## Fbxw11 F-box/WD repeat-containing protein 11 in Mus musculus [Q5SRY7]

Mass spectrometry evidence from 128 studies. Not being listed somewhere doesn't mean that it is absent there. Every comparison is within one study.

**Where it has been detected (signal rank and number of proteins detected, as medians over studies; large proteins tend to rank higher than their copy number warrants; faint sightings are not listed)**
  mini-oocytes — #1100 of 6000 (1 study)
  muscle stem cells — #1200 of 6900 (1 study)
  full-grown oocytes — #990 of 4200 (1 study)
  activated CD4+ T cells — #1200 of 4400 (1 study)
  MIN6 cells — #1600 of 8300 (1 study)
  somites — #2300 of 7500 (1 study)
  naive CD4+ T cells — #2000 of 4500 (1 study)
  anterior presomitic mesoderm — #2600 of 7500 (1 study)
  head — #2300 of 5800 (1 study)
  kidney glomerulus — #3000 of 8800 (1 study)
  posterior presomitic mesoderm — #2800 of 7400 (1 study)
  leukemia stem cells — #2700 of 6100 (2 studies, 650 to 4700)
  embryo — #2500 of 5400 (2 studies, 2100 to 3000)
  gastruloids — #2500 of 5000 (1 study)
  blood progenitor cells — #3400 of 8300 (1 study)
  forebrain excitatory neurons — #2600 of 4700 (1 study)
  spermatogonia — #2900 of 5900 (2 studies)
  colon (Mus musculus with Citrobacter rodentium) — #2700 of 4700 (1 study)
  B cells — #3300 of 6800 (2 studies)
  MII oocytes — #2900 of 5200 (2 studies, 2800 to 3000)
  lymph node T cells — #3400 of 7000 (1 study)
  bone marrow neutrophils — #2700 of 4200 (1 study)
  γδT17 cells — #3200 of 6100 (1 study)
  embryonic stem cells — #3400 of 6800 (8 studies, middle half 2700 to 3600)
  late 1-cell embryo — #3100 of 5200 (2 studies, 3000 to 3100)
  CD8+ T cells — #3600 of 7100 (6 studies, 3300 to 4600)
  CD4+ T cells — #3600 of 7100 (6 studies, 2900 to 4400)
  late 2-cell embryo — #3100 of 5200 (2 studies, 3000 to 3200)
  neural stem cells — #3400 of 6000 (2 studies, 1600 to 5200)
  activated B cells — #3900 of 7800 (2 studies, 3800 to 3900)
  hypothalamus — #3400 of 6000 (1 study)
  mIMCD3 cells — #3300 of 5400 (1 study)
  bone marrow-derived macrophages — #3900 of 7800 (3 studies, 3600 to 5100)
  liver — #3400 of 5700 (11 studies, middle half 2400 to 5100)
  ML-1 cells — #3700 of 7000 (1 study)
  bone marrow inflammatory monocytes — #3700 of 6700 (1 study)
  cortical neurons — #3500 of 5800 (2 studies, 3100 to 4000)
  intestinal organoids — #3200 of 4600 (1 study)
  cortical astrocytes — #3800 of 6500 (1 study)
  striatum — #3900 of 7000 (2 studies, 3400 to 4400)
  MEF cells — #3400 of 5100 (1 study)
  iKras PDAC cells — #3400 of 5100 (1 study)
  NSC-34 cells — #3800 of 6300 (1 study)
  N9 microglia — #3800 of 6300 (1 study)
  spinal cord macrophages — #4400 of 8400 (1 study)
  midbrain — #3500 of 5100 (1 study)
  thymus — #4500 of 7900 (2 studies, 4200 to 4700)
  tenocytes — #4000 of 6200 (1 study)
  MutuDC cells — #4100 of 6400 (1 study)
  hippocampus — #4400 of 7300 (4 studies, 1600 to 5000)
  kidney tubules — #4200 of 6600 (1 study)
  Hepa 1-6 cells — #4500 of 7800 (1 study)
  Th2 cells — #4400 of 7200 (2 studies, 4200 to 4600)
  glomeruli — #5100 of 9700 (1 study)
  pancreas — #4600 of 7900 (1 study)
  brain — #4400 of 7100 (8 studies, middle half 3700 to 4900)
  primary neurons — #5000 of 9200 (1 study)
  embryonic fibroblasts — #4700 of 8000 (6 studies, 3300 to 6100)
  microglia — #4500 of 7000 (3 studies, 3500 to 4800)
  primary myoblasts — #4100 of 6000 (1 study)
  thalamus — #5100 of 8800 (1 study)
  spermatocytes — #4500 of 7000 (1 study)
  podocytes — #4700 of 7400 (1 study)
  cytotoxic T cells — #4500 of 6600 (1 study)
  forebrain — #4800 of 7600 (1 study)
  kidney — #4700 of 7000 (4 studies, 3200 to 5200)
  lung — #5300 of 8800 (4 studies, 3100 to 6800)
  spleen — #5100 of 8200 (2 studies)
  B16-F10 cells — #4800 of 7400 (1 study)
  thoracic aorta — #5100 of 7900 (1 study)
  NIH-3T3 cells — #4700 of 6800 (1 study)
  T cells — #5000 of 7400 (1 study)
  pancreatic cancer cells — #4900 of 7100 (1 study)
  hepatoma cells — #5400 of 8600 (1 study)
  IMG microglial cells — #5200 of 7700 (2 studies, 4800 to 5700)
  testis — #5700 of 8900 (2 studies, 4700 to 6700)
  colon — #6200 of 9400 (2 studies, 6200 to 6300)

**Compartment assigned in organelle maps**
  nucleus — liver

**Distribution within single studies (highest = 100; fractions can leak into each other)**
  liver 100, kidney 37, brain 27

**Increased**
  CD8+ T cells from wild-type mice | CD3/CD28 stimulation for 48 h vs not stimulated, Foxk1 knockout | 1.6x (n=4)
  mouse embryonic fibroblast (MEF) cells | osmotic stress (sucrose 450 mosm/L, 24 h) vs control medium, both Bpgm knockdown | 1.6x (n=5)
  MutuDC dendritic cell line from mouse | CpG vs mock | 2.4x (n=3)
  oocytes isolated from mouse ovaries | postnatal day 5 vs day 2 | 2.4x (n=6)
  pancreas of mice | cerulein-induced acute pancreatitis vs sham | 1.7x (n=6)
  RAW264.7-Dox-Cas9 mouse macrophage cells with Cas9 induced by doxycycline | Psmb7 knockout vs ROSA control knockout, untreated | 1.5x (n=3)

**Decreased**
  in vitro activated cytotoxic T lymphocytes from mouse, maintained in IL-2 | cycloheximide vs none, during 4.5 h anti-CD3 restimulation, wild type | 1.8x (n=4)
  in vitro activated cytotoxic T lymphocytes from mouse, maintained in IL-2 | cycloheximide vs none, during 4.5 h anti-CD3 restimulation, Usp30 knockout | 1.9x (n=4)
  mouse embryonic fibroblasts with wild-type eIF2α (S/S) | 200 nM halofuginone (5 h) vs untreated, in eIF2α S/S cells | 1.3x (n=2)
  mouse embryonic stem cell-derived gastruloids | 72 h vs 0 h | 1.6x (n=3)
  mouse embryonic stem cell-derived gastruloids | 96 h vs 0 h | 2.1x (n=3)
  mouse embryonic stem cell-derived gastruloids | 120 h vs 0 h | 1.5x (n=3)
  sorted male germ cells from mouse testis | early diplotene vs late pachytene spermatocytes | 1.6x (n=3)

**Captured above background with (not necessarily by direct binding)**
  GFP-trap pull-downs from mouse CAD cells | GFP-Eps8-deltaCAP pull-down vs GFP alone, both DMSO | quantified only in Eps8-dCAP DMSO (n=4)
  GFP-trap pull-downs from mouse CAD cells | GFP-Eps8-deltaBUN pull-down vs GFP alone, both DMSO | quantified only in Eps8-dBUN DMSO (n=5)
  streptavidin pull-downs from L3-L5 dorsal root ganglia of adult mice fed biotin water | Advillin-Cre TurboID vs Cre-negative control, both given biotin water | quantified only in TurboID neurons (n=8)
  IL-17 receptor complex pull-downs from mouse ST2 cells | IL-17 stimulation (15 min) vs post-lysis control | 25x (n=5)
  IL-17 receptor complex pull-downs from mouse ST2 cells | IL-17 stimulation (15 min) vs post-lysis control, TBK1/IKKε double knockout cells | quantified only in DKO stimulated (n=2)
  SF-IL-17A tandem affinity pull-downs from mouse ST2 stromal cells | SF-IL-17A stimulation of cells (15 min) vs SF-IL-17A added after lysis | 22x (n=13)

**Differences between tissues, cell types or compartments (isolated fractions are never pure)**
  FACS-sorted cells from mouse embryonic stem cell-derived gastruloids | BFP-positive vs reporter-negative cells | 1.6x higher (n=3)
  Mus musculus | liver vs brain | 3.7x higher (n=2)

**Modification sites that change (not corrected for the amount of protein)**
  S65 phosphorylation (Q5SRY7): ULK1/ULK2 double knockout mouse embryonic fibroblasts | HBSS starvation (1 h) vs fed DMEM, in ULK1-re-expressing cells | 1.9x higher (n=5)
  S65 phosphorylation (Q5SRY7): hippocampus of adult male C57BL/6N mice | pilocarpine-induced status epilepticus vs mock treatment, both 4 h after, diazepam given to both | 1.5x higher (n=4)
  Y537 phosphotyrosine (Q5SRY7): mouse NMuMG mammary epithelial cells stably expressing the indicated construct | Fgfr2 lacking exon 18 vs full-length Fgfr2 | 2.4x lower (n=3)
  Y539 phosphotyrosine (Q5SRY7): mouse NMuMG mammary epithelial cells stably expressing the indicated construct | Fgfr2 lacking exon 18 vs full-length Fgfr2 | 1.9x lower (n=3)